# Pitpnc1 Cytoplasmic phosphatidylinositol transfer protein 1, Mus musculus

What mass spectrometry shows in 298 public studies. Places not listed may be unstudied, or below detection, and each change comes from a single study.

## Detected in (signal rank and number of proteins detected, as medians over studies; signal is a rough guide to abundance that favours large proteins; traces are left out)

- gonadal white adipocytes — no. 1100 of 7600 (1 study)
- thalamus — no. 1100 of 5200 (2 studies, 780 to 1400)
- dentate gyrus — no. 1100 of 4700 (1 study)
- midbrain — no. 1200 of 5100 (1 study)
- peritoneal macrophages — no. 1600 of 6800 (1 study)
- striatum — no. 1500 of 5700 (7 studies, 950 to 1900)
- cortex — no. 1500 of 5400 (2 studies, 960 to 2000)
- primary neurons — no. 2000 of 9200 (1 study)
- corpus callosum — no. 1500 of 5100 (2 studies, 1200 to 1800)
- prefrontal cortex — no. 1700 of 5600 (4 studies, 1400 to 3400)
- brain endothelial cells — no. 1700 of 5500 (3 studies, 1000 to 2800)
- cerebral cortex — no. 1700 of 5600 (12 studies, middle half 1500 to 2000)
- frontal cortex — no. 1700 of 5400 (2 studies)
- nucleus accumbens — no. 1800 of 5400 (1 study)
- cultured hippocampal neurons — no. 1600 of 4400 (1 study)
- ventral tegmental area — no. 1400 of 3200 (1 study)
- cortico-hippocampal neurons — no. 1600 of 3800 (1 study)
- neural retina — no. 2000 of 6200 (2 studies, 1700 to 2400)
- dorsal root ganglion — no. 2300 of 7900 (3 studies, 1400 to 2600)
- brain — no. 1800 of 5000 (41 studies, middle half 1600 to 2100)
- forebrain — no. 2300 of 7600 (1 study)
- cortical cultures (Mus musculus with Human alphaherpesvirus 1) — no. 1700 of 4100 (1 study)
- embryonic cerebral cortex — no. 2100 of 6200 (2 studies, 1900 to 2400)
- cerebellum — no. 2100 of 5700 (8 studies, middle half 1600 to 2300)
- hippocampal neurons — no. 2300 of 7300 (2 studies, 2200 to 2400)
- peripheral nerve — no. 1500 of 2900 (1 study)
- glomeruli — no. 2700 of 9700 (1 study)
- natural killer cells — no. 1900 of 4600 (2 studies)
- brainstem — no. 2000 of 5000 (2 studies, 1800 to 2300)
- hypothalamus — no. 2300 of 6300 (5 studies, 1200 to 2700)
- lens fiber cells — no. 1400 of 2300 (1 study)
- cultured microglia — no. 2500 of 7000 (1 study)
- cortical cultures — no. 2000 of 4200 (1 study)
- activated splenocytes — no. 2200 of 5000 (1 study)
- forebrain excitatory neurons — no. 2100 of 4700 (1 study)
- γδT17 cells — no. 2400 of 6100 (1 study)
- hippocampus — no. 2100 of 4500 (32 studies, middle half 1500 to 2300)
- astrocytes — no. 2700 of 6800 (2 studies, 1400 to 3900)
- microglia — no. 2600 of 6300 (7 studies, 2500 to 3700)
- cortical neurons — no. 2400 of 5500 (7 studies, 1000 to 3100)
- sciatic nerve — no. 2600 of 6400 (5 studies, 1700 to 3500)
- tenocytes — no. 2600 of 6200 (1 study)
- liver sinusoidal endothelial cells — no. 2700 of 6500 (1 study)
- large intestine — no. 2900 of 7300 (1 study)
- stomach — no. 2900 of 7400 (2 studies, 2100 to 3800)
- glomerular endothelial cells — no. 2200 of 4000 (1 study)
- bone marrow inflammatory monocytes — no. 2800 of 6700 (1 study)
- Th17 cells — no. 2700 of 6000 (1 study)
- subcutaneous white adipose tissue — no. 2700 of 6100 (1 study)
- gonadal adipose tissue — no. 2800 of 6400 (1 study)
- Th2 cells — no. 3000 of 7100 (1 study)
- liver endothelial cells — no. 2300 of 4100 (1 study)
- CD4+ T cells — no. 2900 of 6600 (6 studies, 2200 to 3400)
- preMegE bone marrow progenitors — no. 2300 of 4200 (1 study)
- brown adipose tissue — no. 2600 of 5300 (6 studies, 1800 to 3400)
- mixed forebrain culture — no. 2100 of 3300 (1 study)
- spinal cord — no. 2100 of 3400 (4 studies, 1400 to 2500)
- retina — no. 2700 of 5300 (8 studies, middle half 2300 to 2900)
- spinal cord stem cell cultures — no. 2600 of 4900 (1 study)
- cortical neurons (Mus musculus with West Nile virus) — no. 2600 of 4800 (1 study)
- kidney — no. 2900 of 6000 (15 studies, middle half 2600 to 4200)
- cytotoxic T cells — no. 3000 of 6700 (4 studies, 2700 to 4100)
- dentate gyrus granule cell layer — no. 2300 of 3700 (1 study)
- inhibitory forebrain neurons — no. 2300 of 3800 (1 study)
- blood basophils — no. 2300 of 3700 (1 study)
- peritoneal exudate cells — no. 2600 of 4700 (1 study)
- naive CD8+ T cells — no. 2700 of 4700 (2 studies, 2000 to 3400)
- lung — no. 3300 of 7000 (9 studies, middle half 2600 to 4200)
- peritoneal mast cells — no. 2800 of 4700 (1 study)
- preosteoclasts — no. 3100 of 5600 (1 study)
- splenic red pulp macrophages — no. 3300 of 6400 (1 study)
- glomerulus — no. 3300 of 6300 (3 studies, 2600 to 4400)
- kidney glomerulus — no. 3900 of 8800 (1 study)
- CD8+ T cells — no. 3500 of 6800 (9 studies, middle half 2400 to 3900)
- forearm bone — no. 3400 of 6400 (1 study)
- spleen — no. 3800 of 8100 (7 studies, 2200 to 5600)
- pelvis — no. 3400 of 6100 (1 study)
- podocytes — no. 3700 of 7400 (1 study)
- liver — no. 3300 of 5900 (36 studies, middle half 2900 to 3900)
- heart — no. 3300 of 5900 (7 studies, 2300 to 4400)
- mast cells — no. 3600 of 6600 (1 study)
- cardiomyocytes — no. 3400 of 5800 (2 studies, 2900 to 3800)
- femur — no. 3500 of 6200 (1 study)
- embryo head — no. 3800 of 7400 (1 study)
- kidney tubules — no. 3500 of 6100 (2 studies, 3400 to 3600)
- T cells — no. 3900 of 7400 (1 study)
- mammary xenograft tumor (Homo sapiens with Mus musculus) — no. 4100 of 8100 (1 study)
- thymus — no. 4000 of 8000 (1 study)
- pancreatic islets — no. 4200 of 8400 (3 studies, 3500 to 4400)
- gastric epithelial cells — no. 3000 of 4400 (1 study)
- heart left ventricle — no. 3300 of 5100 (1 study)
- bone marrow-derived macrophages — no. 3700 of 6400 (4 studies, 2200 to 5000)
- cortical GFP-negative cells — no. 3200 of 4700 (1 study)
- neocortex — no. 3400 of 5100 (1 study)
- adipose tissue — no. 3900 of 6500 (1 study)
- CGR8 cells — no. 3800 of 6000 (1 study)
- hepatocytes — no. 4300 of 7700 (2 studies, 3500 to 5100)
- Ba/F3 cells — no. 3800 of 5700 (1 study)
- IMG microglial cells — no. 4700 of 8100 (1 study)
- spinal cord macrophages — no. 4700 of 8400 (1 study)
- embryonic stem cells — no. 4300 of 6800 (4 studies, 3800 to 5400)
- bone marrow — no. 4600 of 7600 (2 studies, 4000 to 5300)
- BV-2 cells — no. 4800 of 8100 (1 study)
- blood myeloid cells — no. 4200 of 6000 (1 study)
- lymph node T cells — no. 4500 of 7000 (1 study)
- embryonic fibroblasts — no. 5200 of 8800 (1 study)
- small intestine — no. 4600 of 6900 (1 study)
- visceral adipose tissue — no. 5200 of 8700 (1 study)
- somites — no. 5100 of 7500 (1 study)
- subcutaneous adipose tissue — no. 5700 of 8700 (1 study)
- blood progenitor cells — no. 5700 of 8300 (1 study)

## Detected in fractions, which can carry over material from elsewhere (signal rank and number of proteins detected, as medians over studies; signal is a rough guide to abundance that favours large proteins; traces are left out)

- brain, extracellular vesicles — no. 330 of 3700 (1 study)
- cerebral cortex, synaptoneurosomes — no. 1500 of 8600 (1 study)
- cortical neuron neurites, neurites — no. 1200 of 4500 (1 study)
- hippocampus, cytosol — no. 1700 of 7800 (1 study)
- cerebral cortex, cytosol — no. 1700 of 8200 (1 study)
- cerebral cortex, synaptosomes — no. 1800 of 6400 (2 studies, 1400 to 2300)
- striatum, synaptosomes — no. 2100 of 7800 (1 study)

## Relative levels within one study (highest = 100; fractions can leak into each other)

- cultured microglia 100, microglia 91, BV-2 cells 17
- brain 100, kidney 31, liver 28
- kidney 100, brain 77, large intestine 59, liver 59, down to bone marrow 19
- dorsal root ganglion 100, dorsal spinal cord 91, sciatic nerve 81
- fractions of neural stem cells: cytosol 100, whole 99, nucleus 27
- striatum 100, tectum 75, frontal cortex 57, septum 50, down to olfactory bulb 34

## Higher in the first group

- splenic CD23+ B cells from mice, purified and stimulated in vitro | TLR9 ligand added vs none, in wild-type B cells stimulated with anti-IgM and anti-CD40 | 2.3× (n=4)
- splenic CD23+ B cells from mice, purified and stimulated in vitro | TLR9 ligand added vs none, in Rock1 knockout B cells stimulated with anti-IgM and anti-CD40 | 2.4× (n=4)
- mouse EPP2 pancreatic cancer cells with doxycycline-induced Cas9 | 50 nM rapamycin (40 h) vs DMSO in control cells | 1.5× (n=5)
- mouse embryonic stem cell-derived gastruloids | 120 h vs 0 h | 1.8× (n=3)
- allograft tumors of mouse melanoma cells grown in C57BL/6 mice | Ndufs4 knockout vs non-targeting control | 1.7× (n=4)
- neocortex lysate of CD-1 mice | E15.5 vs E14 | 1.9× (n=3)
- pancreas of mice | cerulein-induced acute pancreatitis vs sham | 1.8× (n=6)
- pancreatic islets of female mice | beta-cell Vps41 knockout vs floxed control | 3× (n=3)
- back skin of adult mice | imiquimod with vehicle gel vs vehicle gel only | 1.6× (n=6)

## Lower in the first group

- naive CD4 T cells from mouse lymph nodes, FACS sorted and activated for 20 h on plate-bound anti-CD3 and anti-CD28 | Cmtr1 conditional knockout vs control | 1.4× (n=4)
- primary B cells from mouse lymph nodes, activated in culture | LPS + IL-4 stimulation vs naive | 6× (n=3)
- primary B cells from mouse lymph nodes | activated vs naive | quantified only in Naive (n=3)
- B cells purified from lymph nodes of adult C57BL/6 mice | anti-CD40 (40 h) vs naive | 2× (n=3)
- B cells purified from lymph nodes of adult C57BL/6 mice | anti-CD40 + IL-4 (40 h) vs naive | 6.7× (n=3)
- B cells purified from lymph nodes of adult C57BL/6 mice | anti-IgM (40 h) vs naive | 11× (n=3)
- B cells purified from lymph nodes of adult C57BL/6 mice | anti-IgM + anti-CD40 (40 h) vs naive | 4.8× (n=3); this study has 2 more such comparisons
- crude synaptic vesicle fraction from brains of mice | 3 months vs 1 month old, wild type | 1.5× (n=3)
- primary CD4+ T cells from mice transduced with an empty vector | CD3/CD28 activation for 24 h vs non-stimulated, empty vector | 2.1× (n=4)
- primary CD4+ T cells from mice transduced with an empty vector | CD3/CD28 activation for 48 h vs non-stimulated, empty vector | 2.2× (n=4)
- CD8+ T cells from wild-type mice | CD3/CD28 stimulation for 48 h vs not stimulated, Foxk1 knockout | 2.3× (n=4)
- 46C mouse embryonic stem cells | 2i + LIF medium vs serum + LIF medium | 2.3× (n=2)
- hearts of mice | AAV wild-type Rbm20 vs PBS, in wild-type mice | 1.4× (n=4)
- hearts of mice | Rbm20-R636Q homozygous (DCM) vs wild type, both given PBS | 1.5× (n=4)
- livers of adult female mice after 24 h fasting | hepatocyte Tsc1 knockout with RagA GTP vs wild type | 1.7× (n=4)

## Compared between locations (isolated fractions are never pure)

- Mus musculus | brain capillary fraction vs whole brain lysate | 4.1× lower (n=4)
- Mus musculus | cerebellum vs frontal cortex | 1.6× lower (n=8)
- Mus musculus | kidney vs brain | 3.2× lower (n=2)
- Mus musculus | liver vs brain | 3.7× lower (n=2)
- Mus musculus | mesangial cells vs endothelial cells | 1.8× lower (n=5)
- mouse neural stem cells | nucleus vs whole cell input | 3.6× lower (n=4)
- mouse neural stem cells | nucleus vs cytosol | 3.7× lower (n=4)
- Mus musculus | preCFU-E vs preMegE, both wild type | 1.7× lower (n=3)

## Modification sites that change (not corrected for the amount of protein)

- S122 phosphorylation (Q8K4R4): striatum of mice | low dose SKF vs vehicle | quantified only in vehicle (n=4)
- S270 phosphorylation (Q8K4R4): mouse Ba/F3 pro-B cells expressing JAK2 | EPO vs untreated, wild-type JAK2 | 2× lower (n=4)
- S270 phosphorylation (Q8K4R4): mouse Ba/F3 pro-B cells expressing JAK2 | ruxolitinib and EPO vs EPO alone, wild-type JAK2 | 2.2× higher (n=4)
- S273 phosphorylation (Q8K4R4): mouse Ba/F3 pro-B cells expressing JAK2 V617F | MEK inhibitor vs DMSO | quantified only in DMSO (n=4)
- S274 phosphorylation (Q8K4R4): mouse Ba/F3 pro-B cells expressing JAK2 | EPO vs untreated, wild-type JAK2 | 2.1× lower (n=4)
- S274 phosphorylation (Q8K4R4): mouse Ba/F3 pro-B cells expressing JAK2 | ruxolitinib and EPO vs EPO alone, wild-type JAK2 | 2.2× higher (n=4)
- S274 phosphorylation (Q8K4R4): Erk1-knockout, Erk2-null mouse embryonic stem cells expressing analogue-sensitive Erk2 Q103A and inducible cRAF-ErT2 | 4OHT induction of cRAF-ErT2 (2 h) vs non-induced, both with DMSO | 1.5× higher (n=3)
- S299 phosphorylation (Q8K4R4): mouse Ba/F3 pro-B cells expressing JAK2 | JAK2 V617F vs wild-type JAK2, both untreated | 2.5× lower (n=4)
- S299 phosphorylation (Q8K4R4): mouse Ba/F3 pro-B cells expressing JAK2 | EPO vs untreated, wild-type JAK2 | 3× lower (n=4)
- S299 phosphorylation (Q8K4R4): cultured hippocampal neurons from mouse embryos (DIV21) | high KCl (56 mM, 5 min) vs low KCl (5.6 mM, 5 min) | 1.8× lower (n=4)
- T278 phosphorylation (Q8K4R4): Erk1-knockout, Erk2-null mouse embryonic stem cells expressing analogue-sensitive Erk2 Q103A and inducible cRAF-ErT2 | 4OHT induction of cRAF-ErT2 (2 h) vs non-induced, both with DMSO | 3× higher (n=3)
- T278 phosphorylation (Q8K4R4): Erk1-knockout, Erk2-null mouse embryonic stem cells expressing analogue-sensitive Erk2 Q103A and inducible cRAF-ErT2 | 1-NM-PP1 vs DMSO pretreatment, both with 4OHT induction | 1.5× lower (n=3)
- T278 phosphorylation (Q8K4R4): cultured hippocampal neurons from mouse embryos (DIV21) | high KCl (56 mM, 5 min) vs low KCl (5.6 mM, 5 min) | 1.6× higher (n=4)